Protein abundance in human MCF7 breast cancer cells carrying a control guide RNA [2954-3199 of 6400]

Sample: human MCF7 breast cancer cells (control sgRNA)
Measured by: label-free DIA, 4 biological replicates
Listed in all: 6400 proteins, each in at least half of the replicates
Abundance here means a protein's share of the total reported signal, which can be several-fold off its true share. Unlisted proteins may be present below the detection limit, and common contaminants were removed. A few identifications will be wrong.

THYN1 (Thymocyte nuclear protein 1): 35 ppm; MIPEP (Mitochondrial intermediate peptidase): 35 ppm; GOLPH3L (Golgi phosphoprotein 3-like): 35 ppm; NUP58 (Nucleoporin p58/p45): 35 ppm; CENPB (Major centromere autoantigen B): 35 ppm; TMEM38B (Trimeric intracellular cation channel type B): 35 ppm; DDX20 (Probable ATP-dependent RNA helicase DDX20): 35 ppm; SNF8 (Vacuolar-sorting protein SNF8): 35 ppm; CD81 (CD81 antigen): 35 ppm; EMC9 (ER membrane protein complex subunit 9): 35 ppm; NDUFA12 (NADH dehydrogenase [ubiquinone] 1 alpha subcomplex subunit 12): 34 ppm; MRPS11 (Small ribosomal subunit protein uS11m): 34 ppm; SLC25A30 (Kidney mitochondrial carrier protein 1): 34 ppm; PBK (Lymphokine-activated killer T-cell-originated protein kinase): 34 ppm; GINS1 (DNA replication complex GINS protein PSF1): 34 ppm; ACO1 (Cytoplasmic aconitate hydratase): 34 ppm; ITPR3 (Inositol 1,4,5-trisphosphate-gated calcium channel ITPR3): 34 ppm; PBXIP1 (Pre-B-cell leukemia transcription factor-interacting protein 1): 34 ppm; AKR1C2 (Aldo-keto reductase family 1 member C2): 34 ppm; EXOSC1 (Exosome complex component CSL4): 34 ppm; INTS6 (Integrator complex subunit 6): 34 ppm.
RPS19BP1 (Active regulator of SIRT1): 34 ppm; MCMBP (Mini-chromosome maintenance complex-binding protein): 34 ppm; POLR2F (DNA-directed RNA polymerases I, II, and III subunit RPABC2): 34 ppm; CANT1 (Soluble calcium-activated nucleotidase 1): 34 ppm; COA7 (Cytochrome c oxidase assembly factor 7): 34 ppm; SPG21 (Maspardin): 34 ppm; WDR26 (WD repeat-containing protein 26): 34 ppm; MEAK7 (MTOR-associated protein MEAK7): 34 ppm; CMSS1 (Protein CMSS1): 34 ppm; RAB3GAP1 (Rab3 GTPase-activating protein catalytic subunit): 34 ppm; KYNU (Kynureninase): 34 ppm; ST8SIA4 (CMP-N-acetylneuraminate-poly-alpha-2,8-sialyltransferase): 34 ppm; UBE4B (Ubiquitin conjugation factor E4 B): 34 ppm; INTS13 (Integrator complex subunit 13): 34 ppm; PNKD (Probable thioesterase PNKD): 34 ppm; RILPL1 (RILP-like protein 1): 34 ppm; LEO1 (RNA polymerase-associated protein LEO1): 34 ppm; ASB6 (Ankyrin repeat and SOCS box protein 6): 34 ppm; RAB9A (Ras-related protein Rab-9A): 34 ppm; FAHD2A (Oxaloacetate tautomerase FAHD2A, mitochondrial): 34 ppm; ELP1 (Elongator complex protein 1): 34 ppm.
SUGP2 (SURP and G-patch domain-containing protein 2): 34 ppm; OTULIN (Ubiquitin thioesterase otulin): 34 ppm; SDHC (Succinate dehydrogenase cytochrome b560 subunit, mitochondrial): 34 ppm; SPTBN2 (Spectrin beta chain, non-erythrocytic 2): 34 ppm; ABHD10 (Palmitoyl-protein thioesterase ABHD10, mitochondrial): 34 ppm; HSF1 (Heat shock factor protein 1): 34 ppm; PPWD1 (Peptidylprolyl isomerase domain and WD repeat-containing protein 1): 34 ppm; THOC5 (THO complex subunit 5): 34 ppm; DPYSL5 (Dihydropyrimidinase-related protein 5): 34 ppm; TFB2M (Dimethyladenosine transferase 2, mitochondrial): 34 ppm; FANCI (Fanconi anemia group I protein): 34 ppm; MOSPD2 (Motile sperm domain-containing protein 2): 34 ppm; ACAD8 (Isobutyryl-CoA dehydrogenase, mitochondrial): 34 ppm; POLE4 (DNA polymerase epsilon subunit 4): 34 ppm; HIKESHI (Protein Hikeshi): 34 ppm; NAT14 (Probable N-acetyltransferase 14): 34 ppm; RABGGTB (Geranylgeranyl transferase type-2 subunit beta): 34 ppm; PSMG3 (Proteasome assembly chaperone 3): 34 ppm; HS1BP3 (HCLS1-binding protein 3): 34 ppm; ZNF687 (Zinc finger protein 687): 34 ppm; UBAP2 (Ubiquitin-associated protein 2): 33 ppm.
ZFYVE19 (Abscission/NoCut checkpoint regulator): 33 ppm; EIPR1 (EARP and GARP complex-interacting protein 1): 33 ppm; MRPL2 (Large ribosomal subunit protein uL2m): 33 ppm; CEP131 (Centrosomal protein of 131 kDa): 33 ppm; MARK2 (Serine/threonine-protein kinase MARK2): 33 ppm; OARD1 (ADP-ribose glycohydrolase OARD1): 33 ppm; TFIP11 (Tuftelin-interacting protein 11): 33 ppm; NSUN5 (28S rRNA (cytosine-C(5))-methyltransferase): 33 ppm; OSGEP (tRNA N6-adenosine threonylcarbamoyltransferase): 33 ppm; MAP1LC3B2/MAP1LC3B (Microtubule-associated protein 1 light chain 3 beta 2): 33 ppm; MAPKAPK3 (MAP kinase-activated protein kinase 3): 33 ppm; EPS15 (Epidermal growth factor receptor substrate 15): 33 ppm; TUBB3 (Tubulin beta-3 chain): 33 ppm; SGF29 (SAGA-associated factor 29): 33 ppm; GAMT (Guanidinoacetate N-methyltransferase): 33 ppm; BAZ2A (Bromodomain adjacent to zinc finger domain protein 2A): 33 ppm; SYMPK (Symplekin): 33 ppm; STK24 (Serine/threonine-protein kinase 24): 33 ppm; PPP1R9B (Neurabin-2): 33 ppm; NPC1 (NPC intracellular cholesterol transporter 1): 33 ppm; QTRT1 (Queuine tRNA-ribosyltransferase catalytic subunit 1): 33 ppm.
RRP7A (Ribosomal RNA-processing protein 7 homolog A): 33 ppm; CA12 (Carbonic anhydrase 12): 33 ppm; POLR2G (DNA-directed RNA polymerase II subunit RPB7): 33 ppm; CD2AP (CD2-associated protein): 33 ppm; TRAFD1 (TRAF-type zinc finger domain-containing protein 1): 33 ppm; UBE2Q1 (Ubiquitin-conjugating enzyme E2 Q1): 33 ppm; NXT2 (NTF2-related export protein 2): 33 ppm; TRPS1 (Zinc finger transcription factor Trps1): 33 ppm; NGDN (Neuroguidin): 33 ppm; MIDEAS (Mitotic deacetylase-associated SANT domain protein): 33 ppm; MAP7D3 (MAP7 domain-containing protein 3): 33 ppm; PROSER2 (Proline and serine-rich protein 2): 33 ppm; WASHC3 (WASH complex subunit 3): 33 ppm; QDPR (Dihydropteridine reductase): 33 ppm; LYAR (Cell growth-regulating nucleolar protein): 33 ppm; AFG2A (ATPase family gene 2 protein homolog A): 33 ppm; IGF1R (Insulin-like growth factor 1 receptor): 33 ppm; TBK1 (Serine/threonine-protein kinase TBK1): 33 ppm; TAOK3 (Serine/threonine-protein kinase TAO3): 33 ppm; THG1L (Probable tRNA(His) guanylyltransferase): 33 ppm; COG3 (Conserved oligomeric Golgi complex subunit 3): 33 ppm.
YBX2 (Y-box-binding protein 2): 33 ppm; EML1 (Echinoderm microtubule-associated protein-like 1): 33 ppm; UBQLN4 (Ubiquilin-4): 33 ppm; COASY (Bifunctional coenzyme A synthase): 33 ppm; NCBP2AS2 (Protein NCBP2AS2): 33 ppm; BRSK2 (Serine/threonine-protein kinase BRSK2): 33 ppm; CRIPT (Cysteine-rich PDZ-binding protein): 33 ppm; NRM (Nurim): 33 ppm; VCPIP1 (Deubiquitinating protein VCPIP1): 33 ppm; AMZ2 (Archaemetzincin-2): 33 ppm; VPS72 (Vacuolar protein sorting-associated protein 72 homolog): 33 ppm; PARL (Presenilin-associated rhomboid-like protein, mitochondrial): 33 ppm; ATG3 (Ubiquitin-like-conjugating enzyme ATG3): 33 ppm; TIMM29 (Mitochondrial import inner membrane translocase subunit Tim29): 33 ppm; ZFP62 (Zinc finger protein 62 homolog): 33 ppm; BABAM2 (BRISC and BRCA1-A complex member 2): 33 ppm; MEMO1 (Protein MEMO1): 33 ppm; RAP1A (Ras-related protein Rap-1A): 33 ppm; TMA16 (Translation machinery-associated protein 16): 32 ppm; LAGE3 (EKC/KEOPS complex subunit LAGE3): 32 ppm; DHX36 (ATP-dependent DNA/RNA helicase DHX36): 32 ppm.
HGH1 (Protein HGH1 homolog): 32 ppm; WDR36 (WD repeat-containing protein 36): 32 ppm; ACADS (Short-chain specific acyl-CoA dehydrogenase, mitochondrial): 32 ppm; LMF2 (Lipase maturation factor 2): 32 ppm; ATP6V1G1 (V-type proton ATPase subunit G 1): 32 ppm; PPP1R21 (Protein phosphatase 1 regulatory subunit 21): 32 ppm; PPAN (Suppressor of SWI4 1 homolog): 32 ppm; DIP2B (Disco-interacting protein 2 homolog B): 32 ppm; WASL (Actin nucleation-promoting factor WASL): 32 ppm; DERPC (Decreased expression in renal and prostate cancer protein): 32 ppm; PLCB3 (1-phosphatidylinositol 4,5-bisphosphate phosphodiesterase beta-3): 32 ppm; NIPSNAP2 (Protein NipSnap homolog 2): 32 ppm; PON2 (Serum paraoxonase/arylesterase 2): 32 ppm; ARRDC1 (Arrestin domain-containing protein 1): 32 ppm; FN3KRP (Ketosamine-3-kinase): 32 ppm; CHID1 (Chitinase domain-containing protein 1): 32 ppm; WIZ (Protein Wiz): 32 ppm; RABEP1 (Rab GTPase-binding effector protein 1): 32 ppm; NVL (Nuclear valosin-containing protein-like): 32 ppm; TMT1B (Thiol S-methyltransferase TMT1B): 32 ppm; NCAM2 (Neural cell adhesion molecule 2): 32 ppm.
DERL2 (Derlin-2): 32 ppm; CTCF (Transcriptional repressor CTCF): 32 ppm; SMYD5 (Protein-lysine N-trimethyltransferase SMYD5): 32 ppm; SMAP2 (Stromal membrane-associated protein 2): 32 ppm; CHD8 (Chromodomain-helicase-DNA-binding protein 8): 32 ppm; POLG2 (DNA polymerase subunit gamma-2): 32 ppm; ARHGAP22 (Rho GTPase-activating protein 22): 32 ppm; NCOR2 (Nuclear receptor corepressor 2): 32 ppm; PELO (Protein pelota homolog): 32 ppm; TMEM41B (Transmembrane protein 41B): 32 ppm; MAPKAPK2 (MAP kinase-activated protein kinase 2): 32 ppm; THUMPD3 (tRNA (guanine(6)-N(2))-methyltransferase THUMP3): 32 ppm; TACC1 (Transforming acidic coiled-coil-containing protein 1): 32 ppm; IPO9 (Importin-9): 32 ppm; EHMT1 (Histone-lysine N-methyltransferase EHMT1): 32 ppm; BLOC1S1 (Biogenesis of lysosome-related organelles complex 1 subunit 1): 32 ppm; RAB3GAP2 (Rab3 GTPase-activating protein non-catalytic subunit): 32 ppm; DVL2 (Segment polarity protein dishevelled homolog DVL-2): 32 ppm; BAK1 (Bcl-2 homologous antagonist/killer): 32 ppm; TSC2 (Tuberin): 32 ppm; SEC31B (Protein transport protein Sec31B): 32 ppm.
COG2 (Conserved oligomeric Golgi complex subunit 2): 32 ppm; MTMR2/CGN (Phosphatidylinositol-3,5-bisphosphate 3-phosphatase MTMR2): 32 ppm; GRK2 (Beta-adrenergic receptor kinase 1): 32 ppm; MCRIP1 (Mapk-regulated corepressor-interacting protein 1): 32 ppm; TSPAN6 (Tetraspanin-6): 32 ppm; MON2 (Protein MON2 homolog): 32 ppm; MAPK14 (Mitogen-activated protein kinase 14): 32 ppm; PRUNE1 (Exopolyphosphatase PRUNE1): 32 ppm; ARMC8 (Armadillo repeat-containing protein 8): 32 ppm; ACTR10 (Actin-related protein 10): 32 ppm; WDR44 (WD repeat-containing protein 44): 31 ppm; TSC22D2/TSC22D1/TSC22D4 (TSC22 domain family protein 2): 31 ppm; WDFY1 (WD repeat and FYVE domain-containing protein 1): 31 ppm; UBE2C (Ubiquitin-conjugating enzyme E2 C): 31 ppm; STAT3 (Signal transducer and activator of transcription 3): 31 ppm; PIEZO1 (Piezo-type mechanosensitive ion channel component 1): 31 ppm; TEX10 (Testis-expressed protein 10): 31 ppm; PITHD1 (PITH domain-containing protein 1): 31 ppm; NOA1 (Nitric oxide-associated protein 1): 31 ppm; PTGR2 (Prostaglandin reductase 2): 31 ppm; MSRB2 (Methionine-R-sulfoxide reductase B2, mitochondrial): 31 ppm.
MRPS17 (Small ribosomal subunit protein uS17m): 31 ppm; TRIM24 (Transcription intermediary factor 1-alpha): 31 ppm; NARS2 (Asparaginyl-tRNA synthetase): 31 ppm; RIF1 (Telomere-associated protein RIF1): 31 ppm; SUN1 (SUN domain-containing protein 1): 31 ppm; STK39 (STE20/SPS1-related proline-alanine-rich protein kinase): 31 ppm; BCL2L1 (Bcl-2-like protein 1): 31 ppm; POLR1E (DNA-directed RNA polymerase I subunit RPA49): 31 ppm; IKBKG (NF-kappa-B essential modulator): 31 ppm; KDM2A (Lysine-specific demethylase 2A): 31 ppm; MAP2K3 (Dual specificity mitogen-activated protein kinase kinase 3): 31 ppm; DDX51 (ATP-dependent RNA helicase DDX51): 31 ppm; SMARCA2/SMARCA4 (SWI/SNF-related matrix-associated actin-dependent regulator of chromatin subfamily A member 2): 31 ppm; DHRS13 (Dehydrogenase/reductase SDR family member 13): 31 ppm; RPAP3 (RNA polymerase II-associated protein 3): 31 ppm; CHMP6 (Charged multivesicular body protein 6): 31 ppm; ERAL1 (GTPase Era, mitochondrial): 31 ppm; FXYD3 (FXYD domain-containing ion transport regulator 3): 31 ppm; TRADD (Tumor necrosis factor receptor type 1-associated DEATH domain protein): 31 ppm; EXOC8 (Exocyst complex component 8): 31 ppm; SLC37A4 (Glucose-6-phosphate exchanger SLC37A4): 31 ppm.
PIN1 (Peptidyl-prolyl cis-trans isomerase NIMA-interacting 1): 31 ppm; RNASET2 (Ribonuclease T2): 31 ppm; SFT2D2 (Vesicle transport protein SFT2B): 31 ppm; DHX29 (ATP-dependent RNA helicase DHX29): 31 ppm; CUSTOS (Protein CUSTOS): 31 ppm; CDC42EP4 (Cdc42 effector protein 4): 31 ppm; ARL6IP6 (ADP-ribosylation factor-like protein 6-interacting protein 6): 31 ppm; HDHD3 (Haloacid dehalogenase-like hydrolase domain-containing protein 3): 31 ppm; PPHLN1 (Periphilin-1): 31 ppm; RAB11FIP1 (Rab11 family-interacting protein 1): 31 ppm; WDR33 (pre-mRNA 3' end processing protein WDR33): 31 ppm; ATG4B (Cysteine protease ATG4B): 31 ppm; POLR1D (DNA-directed RNA polymerases I and III subunit RPAC2): 31 ppm; ATP2C1 (Calcium-transporting ATPase type 2C member 1): 31 ppm; STK10 (Serine/threonine-protein kinase 10): 31 ppm; RWDD2B (RWD domain-containing protein 2B): 31 ppm; MARCHF5 (E3 ubiquitin-protein ligase MARCHF5): 31 ppm; FOXA1 (Hepatocyte nuclear factor 3-alpha): 31 ppm; YTHDC1 (YTH domain-containing protein 1): 31 ppm; LHPP (Phospholysine phosphohistidine inorganic pyrophosphate phosphatase): 31 ppm; SEC24D (Protein transport protein Sec24D): 31 ppm.
RIPK1 (Receptor-interacting serine/threonine-protein kinase 1): 31 ppm; TMEM106B (Transmembrane protein 106B): 31 ppm; GALK2 (N-acetylgalactosamine kinase): 31 ppm; TXLNG (Gamma-taxilin): 31 ppm; ATRAID (All-trans retinoic acid-induced differentiation factor): 31 ppm; SP3 (Transcription factor Sp3): 31 ppm; RETREG3 (Reticulophagy regulator 3): 30 ppm; VPS13A (Intermembrane lipid transfer protein VPS13A): 30 ppm; VPS37C (Vacuolar protein sorting-associated protein 37C): 30 ppm; RRAGA (Ras-related GTP-binding protein A): 30 ppm; IGF2BP2 (Insulin-like growth factor 2 mRNA-binding protein 2): 30 ppm; BUD31 (Protein BUD31 homolog): 30 ppm; SEC24A (Protein transport protein Sec24A): 30 ppm; MRGBP (MRG/MORF4L-binding protein): 30 ppm; PKN1 (Serine/threonine-protein kinase N1): 30 ppm.